## Protein composition of human skeletal muscle biopsies [1-227 of 2727]

Skeletal muscle biopsies were taken from adults carrying the m.3243A>G mitochondrial DNA variant, which impairs mitochondrial protein synthesis and predisposes to diabetes, and from matched healthy controls. Some carriers also completed one-legged high-intensity interval training, so that trained and untrained legs could be compared. Freeze-dried tissue, cleaned of visible blood, fat and connective tissue, was lysed whole and analysed by label-free proteomics, with all groups pooled here.

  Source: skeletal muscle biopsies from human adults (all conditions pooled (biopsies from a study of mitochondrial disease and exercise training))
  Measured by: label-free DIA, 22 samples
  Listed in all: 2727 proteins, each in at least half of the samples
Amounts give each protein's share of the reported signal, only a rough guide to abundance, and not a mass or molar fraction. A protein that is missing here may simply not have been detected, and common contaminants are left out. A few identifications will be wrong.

gene,accession,protein name,share (ppm)
MYH2,Q9UKX2,Myosin-2,35000
CKM,P06732,Creatine kinase M-type,35000
MYL1,P05976,"Myosin light chain 1/3, skeletal muscle isoform",34000
HBB,P68871,Hemoglobin subunit beta,33000
MYH7,P12883,Myosin-7,32000
TPM2,P07951,Tropomyosin beta chain,29000
MYL2,A0A590UJU8,"Isoform of P10916, Myosin light chain 2",29000
MYL3,P08590,Myosin light chain 3,29000
CA3,P07451,Carbonic anhydrase 3,23000
FHL1,Q13642,Four and a half LIM domains protein 1,20000
GAPDH,P04406,Glyceraldehyde-3-phosphate dehydrogenase,19000
HBA1,P69905,Hemoglobin subunit alpha,19000
ALDOA,P04075,Fructose-bisphosphate aldolase A,18000
MYH1,P12882,Myosin-1,17000
TPM3,P06753,Tropomyosin alpha-3 chain,17000
TNNC1,P63316,"Troponin C, slow skeletal and cardiac muscles",14000
ACTA1,P68133,"Actin, alpha skeletal muscle",13000
MB,B0QYF7,"Isoform of P02144, Myoglobin",11000
TPM1,A0AAQ5BH85,"Isoform of P09493, Tropomyosin 1",10000
TNNI1,P19237,"Troponin I, slow skeletal muscle",9500
TNNT1,K7EQL4,"Isoform of P13805, Troponin T, slow skeletal muscle",8300
ENO3,P13929,Beta-enolase,8200
ACTN2,P35609,Alpha-actinin-2,8100
ALB,P02768,Albumin,7900
CASQ1,P31415,Calsequestrin-1,6800
TNNT3,A0A286YFB1,"Isoform of P45378, Troponin T, fast skeletal muscle",6300
TPI1,P60174,Triosephosphate isomerase,5800
MYBPC1,Q00872,"Myosin-binding protein C, slow-type",5600
TPM4,A0A2R8YHD2,"Isoform of P67936, Tropomyosin 4",5300
PYGM,P11217,"Glycogen phosphorylase, muscle form",4900
CRYAB,E9PJL7,"Isoform of P02511, Alpha-crystallin B chain",4600
TNNI2,P48788,"Troponin I, fast skeletal muscle",4500
TNNC2,P02585,"Troponin C, skeletal muscle",4300
PGAM2,P15259,Phosphoglycerate mutase 2,4100
PKM,P14618,Pyruvate kinase PKM,4100
LDB3,O75112,LIM domain-binding protein 3,4000
FABP3,P05413,"Fatty acid-binding protein, heart",4000
ATP5F1B,P06576,"ATP synthase F(1) complex subunit beta, mitochondrial",3900
MYBPC2,Q14324,"Myosin-binding protein C, fast-type",3800
MDH1,P40925,"Malate dehydrogenase, cytoplasmic",3700
SLC25A5,P05141,ADP/ATP translocase 2,3700
HSPB6,O14558,Heat shock protein beta-6,3600
ATP2A1,O14983,Sarcoplasmic/endoplasmic reticulum calcium ATPase 1,3500
ATP5F1A,P25705,"ATP synthase F(1) complex subunit alpha, mitochondrial",3400
HSPB1,P04792,Heat shock protein beta-1,3400
SLC25A4,P12235,ADP/ATP translocase 1,3200
PKLR,P30613,Pyruvate kinase PKLR,3200
DES,P17661,Desmin,2900
CKMT2,P17540,"Creatine kinase S-type, mitochondrial",2900
HADH,Q16836,"Hydroxyacyl-coenzyme A dehydrogenase, mitochondrial",2800
LDHA,P00338,L-lactate dehydrogenase A chain,2800
COX5B,P10606,"Cytochrome c oxidase subunit 5B, mitochondrial",2700
PDLIM5,Q96HC4,PDZ and LIM domain protein 5,2700
PGK1,P00558,Phosphoglycerate kinase 1,2400
ATP2A2,P16615,Sarcoplasmic/endoplasmic reticulum calcium ATPase 2,2200
S100A1,P23297,Protein S100-A1,2200
AK1,P00568,Adenylate kinase isoenzyme 1,2100
COX4I1,P13073,"Cytochrome c oxidase subunit 4 isoform 1, mitochondrial",2100
NEB,P20929,Nebulin,2000
PRDX2,P32119,Peroxiredoxin-2,2000
IDH2,P48735,"Isocitrate dehydrogenase [NADP], mitochondrial",2000
HSPA2,P54652,Heat shock-related 70 kDa protein 2,1900
PEBP1,P30086,Phosphatidylethanolamine-binding protein 1,1900
MYOM2,P54296,Myomesin-2,1900
MT-CO2,P00403,Cytochrome c oxidase subunit 2,1800
MYOZ1,Q9NP98,Myozenin-1,1800
MDH2,P40926,"Malate dehydrogenase, mitochondrial",1800
COX5A,P20674,"Cytochrome c oxidase subunit 5A, mitochondrial",1700
FLNC,Q14315,Filamin-C,1700
LGALS1,P09382,Galectin-1,1700
MYL6B,P14649,Myosin light chain 6B,1700
GOT2,P00505,"Aspartate aminotransferase, mitochondrial",1700
EEF1A2,Q05639,Elongation factor 1-alpha 2,1700
NIPSNAP2,O75323,Protein NipSnap homolog 2,1600
PARK7,Q99497,Parkinson disease protein 7,1600
KLHL41,O60662,Kelch-like protein 41,1500
H2BC12/H2BC12L/H2BC5/…,O60814,Histone H2B type 1-K,1400
SLC25A6,P12236,ADP/ATP translocase 3,1400
GOT1,P17174,"Aspartate aminotransferase, cytoplasmic",1400
PRDX6,P30041,Peroxiredoxin-6,1400
PDLIM3,Q53GG5,PDZ and LIM domain protein 3,1300
ACO2,A0A7I2V586,"Isoform of Q99798, Aconitate hydratase, mitochondrial",1300
HSPA1A/HSPA1B,P0DMV8,Heat shock 70 kDa protein 1A,1300
COX6C,P09669,Cytochrome c oxidase subunit 6C,1300
NDUFA4,O00483,Cytochrome c oxidase subunit NDUFA4,1200
HBD,P02042,Hemoglobin subunit delta,1200
SOD1,P00441,Superoxide dismutase [Cu-Zn],1200
RPS27A,P62979,Ubiquitin-ribosomal protein eS31 fusion protein,1200
UQCRC1,P31930,"Cytochrome b-c1 complex subunit 1, mitochondrial",1200
PFKM,P08237,"ATP-dependent 6-phosphofructokinase, muscle type",1200
VDAC1,P21796,Non-selective voltage-gated ion channel VDAC1,1200
COX7A1,P24310,"Cytochrome c oxidase subunit 7A1, mitochondrial",1200
CSRP3,P50461,Cysteine and glycine-rich protein 3,1100
MYOT,B4DT68,"Isoform of Q9UBF9, Myotilin",1100
YWHAG,P61981,14-3-3 protein gamma,1100
H3-3A,P84243,Histone H3.3,1000
SOD2,P04179,"Superoxide dismutase [Mn], mitochondrial",1000
ATP5F1D,P30049,"ATP synthase F(1) complex subunit delta, mitochondrial",1000
PGM1,P36871,Phosphoglucomutase-1,1000
COX6B1,P14854,Cytochrome c oxidase subunit 6B1,990
MYOM1,P52179,Myomesin-1,990
CS,O75390,"Citrate synthase, mitochondrial",980
APOBEC2,Q9Y235,C->U-editing enzyme APOBEC-2,980
FLNB,O75369,Filamin-B,970
VDAC3,Q9Y277,Non-selective voltage-gated ion channel VDAC3,970
H4C1,P62805,Histone H4,960
UQCRC2,P22695,"Cytochrome b-c1 complex subunit 2, mitochondrial",960
ACAT1,A0A5F9ZHJ0,"Isoform of P24752, Acetyl-CoA acetyltransferase, mitochondrial",950
UQCRFS1,P47985,"Cytochrome b-c1 complex subunit Rieske, mitochondrial",890
COX7C,P15954,"Cytochrome c oxidase subunit 7C, mitochondrial",870
HADHB,P55084,"Trifunctional enzyme subunit beta, mitochondrial",870
TTN,A0AAQ5BIC8,"Isoform of Q8WZ42, Titin",870
CFL2,Q9Y281,Cofilin-2,860
HSPA8,P11142,Heat shock cognate 71 kDa protein,850
ACTB,A0A6Q8PFE4,"Isoform of P60709, Actin beta",850
GPI,P06744,Glucose-6-phosphate isomerase,840
SLC25A3,Q00325,Solute carrier family 25 member 3,830
HADHA,P40939,"Trifunctional enzyme subunit alpha, mitochondrial",820
FBP2,O00757,"Fructose-1,6-bisphosphatase isozyme 2",800
PRDX1,Q06830,Peroxiredoxin-1,800
MYH4,Q9Y623,Myosin-4,790
IGKC,P01834,Immunoglobulin kappa constant,780
ACTN3,Q08043,Alpha-actinin-3,780
ATP5PB,P24539,"ATP synthase peripheral stalk subunit b, mitochondrial",770
ENO1,A0A2R8Y6G6,"Isoform of P06733, phosphopyruvate hydratase",740
TINAGL1,Q9GZM7,Tubulointerstitial nephritis antigen-like,740
VDAC2,P45880,Non-selective voltage-gated ion channel VDAC2,720
LDHB,P07195,L-lactate dehydrogenase B chain,710
HSPB7,Q68DG0,"Isoform of Q9UBY9, Heat shock protein family B (small) member 7",700
ATP5PF,P18859,"ATP synthase peripheral stalk subunit F6, mitochondrial",690
H2AX,P16104,Histone H2AX,680
SRL,Q86TD4,Sarcalumenin,680
AKR1B1,P15121,Aldo-keto reductase family 1 member B1,670
IGHG1,P01857,Immunoglobulin heavy constant gamma 1,660
ASPH,Q12797,Aspartyl/asparaginyl beta-hydroxylase,650
GPX3,P22352,Glutathione peroxidase 3,650
ACADVL,P49748,"Very long-chain specific acyl-CoA dehydrogenase, mitochondrial",650
RTN4,Q9NQC3,Reticulon-4,640
MYH9,A0A8I5KWT8,"Isoform of P35579, Myosin-9",640
PRDX3,P30048,"Thioredoxin-dependent peroxide reductase, mitochondrial",630
GPD1,P21695,"Glycerol-3-phosphate dehydrogenase [NAD(+)], cytoplasmic",630
PDHB,P11177,"Pyruvate dehydrogenase E1 component subunit beta, mitochondrial",630
TRIM72,Q6ZMU5,Tripartite motif-containing protein 72,620
ATP5PO,P48047,"ATP synthase peripheral stalk subunit OSCP, mitochondrial",620
ATP5ME,P56385,"ATP synthase F(0) complex subunit e, mitochondrial",610
PDLIM1,O00151,PDZ and LIM domain protein 1,610
CYCS,P99999,Cytochrome c,600
TUBB4B,P68371,Tubulin beta-4B chain,600
IGHG4,P01861,Immunoglobulin heavy constant gamma 4,600
GSTM2,P28161,Glutathione S-transferase Mu 2,580
ATP5PD,O75947,"ATP synthase peripheral stalk subunit d, mitochondrial",580
HINT1,P49773,Adenosine 5'-monophosphoramidase HINT1,580
CASQ2,O14958,Calsequestrin-2,580
ATP5MG,O75964,"ATP synthase F(0) complex subunit g, mitochondrial",570
DPYSL3,Q14195,Dihydropyrimidinase-related protein 3,570
LMNA,P02545,Prelamin-A/C,560
CYC1,P08574,"Cytochrome c1, heme protein, mitochondrial",560
FHL3,Q13643,Four and a half LIM domains protein 3,560
TXN,P10599,Thioredoxin,550
PDHA1,P08559,"Pyruvate dehydrogenase E1 component subunit alpha, somatic form, mitochondrial",540
ATP5F1C,P36542,"ATP synthase F(1) complex subunit gamma, mitochondrial",530
RPN1,P04843,Dolichyl-diphosphooligosaccharide--protein glycosyltransferase subunit 1,530
DBI,P07108,Acyl-CoA-binding protein,530
CA1,P00915,Carbonic anhydrase 1,530
ANXA2,P07355,Annexin A2,530
MYOM3,Q5VTT5,Myomesin-3,520
DLST,P36957,"Dihydrolipoyllysine-residue succinyltransferase component of 2-oxoglutarate dehydrogenase complex, mitochondrial",510
NNT,Q13423,"NAD(P) transhydrogenase, mitochondrial",510
UQCRB,P14927,Cytochrome b-c1 complex subunit 7,510
BIN1,O00499,Myc box-dependent-interacting protein 1,510
TUBA4A,P68366,Tubulin alpha-4A chain,500
UQCRQ,O14949,Cytochrome b-c1 complex subunit 8,500
ATP5MK,Q96IX5,"ATP synthase F(0) complex subunit k, mitochondrial",490
NDRG2,Q9UN36,Protein NDRG2,490
TRAP1,Q12931,"Heat shock protein 75 kDa, mitochondrial",490
SYNPO2,Q9UMS6,Synaptopodin-2,480
UQCRH,P07919,"Cytochrome b-c1 complex subunit 6, mitochondrial",480
CYB5R1,Q9UHQ9,NADH-cytochrome b5 reductase 1,480
DLAT,P10515,"Dihydrolipoyllysine-residue acetyltransferase component of pyruvate dehydrogenase complex, mitochondrial",470
UQCR10,Q9UDW1,Cytochrome b-c1 complex subunit 9,470
HSP90AA1,P07900,Heat shock protein HSP 90-alpha,470
GYG1,P46976,Glycogenin-1,460
SMYD1,Q8NB12,Histone-lysine N-methyltransferase SMYD1,440
DYSF,O75923,Dysferlin,430
H1-2,P16403,Histone H1.2,430
AGL,P35573,Glycogen debranching enzyme,430
CA2,P00918,Carbonic anhydrase 2,430
PPIA,P62937,Peptidyl-prolyl cis-trans isomerase A,430
MYOZ2,Q9NPC6,Myozenin-2,430
VCL,P18206,Vinculin,420
ANXA6,P08133,Annexin A6,420
YWHAE,P62258,14-3-3 protein epsilon,420
HSPE1,P61604,"10 kDa heat shock protein, mitochondrial",420
GATD3,P0DPI2,"Glutamine amidotransferase-like class 1 domain-containing protein 3, mitochondrial",410
UGP2,Q16851,UTP--glucose-1-phosphate uridylyltransferase,410
CSRP1,P21291,Cysteine and glycine-rich protein 1,400
PRXL2A,Q9BRX8,Peroxiredoxin-like 2A,400
RTN2,O75298,Reticulon-2,400
COQ9,O75208,"Ubiquinone biosynthesis protein COQ9, mitochondrial",390
CKB,P12277,Creatine kinase B-type,390
ECH1,Q13011,"Delta(3,5)-Delta(2,4)-dienoyl-CoA isomerase, mitochondrial",380
PADI2,Q9Y2J8,Protein-arginine deiminase type-2,380
PSAP,P07602,Prosaposin,380
AMPD1,P23109,AMP deaminase 1,380
GSTP1,P09211,Glutathione S-transferase P,370
TUFM,P49411,"Elongation factor Tu, mitochondrial",370
PFN1,P07737,Profilin-1,370
NDUFV2,P19404,"NADH dehydrogenase [ubiquinone] flavoprotein 2, mitochondrial",370
ACSL1,P33121,Long-chain-fatty-acid--CoA ligase 1,370
CRAT,P43155,Carnitine O-acetyltransferase,370
ATP6V1B2,P21281,"V-type proton ATPase subunit B, brain isoform",360
ANKRD2,A0A0A0MRN9,"Isoform of Q9GZV1, Ankyrin repeat domain 2",360
APOA1,P02647,Apolipoprotein A-I,360
PFKL,P17858,"ATP-dependent 6-phosphofructokinase, liver type",360
SERPINA1,P01009,Alpha-1-antitrypsin,360
TMOD4,Q9NZQ9,Tropomodulin-4,350
TF,P02787,Serotransferrin,350
ATP5MF,P56134,"ATP synthase F(0) complex subunit f, mitochondrial",350
AAMDC,Q9H7C9,Mth938 domain-containing protein,350
DECR1,Q16698,"2,4-dienoyl-CoA reductase [(3E)-enoyl-CoA-producing], mitochondrial",350
H2BC26,Q8N257,Histone H2B type 3-B,350
SBDS,Q9Y3A5,Ribosome maturation protein SBDS,350
ACYP2,P14621,Acylphosphatase-2,340
CMBL,Q96DG6,Carboxymethylenebutenolidase homolog,340
CAPZA2,P47755,F-actin-capping protein subunit alpha-2,340
DLD,P09622,"Dihydrolipoyl dehydrogenase, mitochondrial",340
MUSTN1,Q8IVN3,Musculoskeletal embryonic nuclear protein 1,340

Contractile proteins dominate, with myosin heavy chains of both slow (MYH7) and fast (MYH2, MYH1) fibre types alongside their light chains, tropomyosins and troponins, together with creatine kinase M-type, which ranks among the most abundant proteins, and glycolytic enzymes such as GAPDH, aldolase A, beta-enolase and muscle glycogen phosphorylase. Mitochondrial ATP synthase subunits and the ADP/ATP translocase appear lower down. Hemoglobin and albumin reflect blood retained in the biopsy tissue. The 22 samples may include trained and untrained legs of the same carriers, so they need not come from 22 separate people.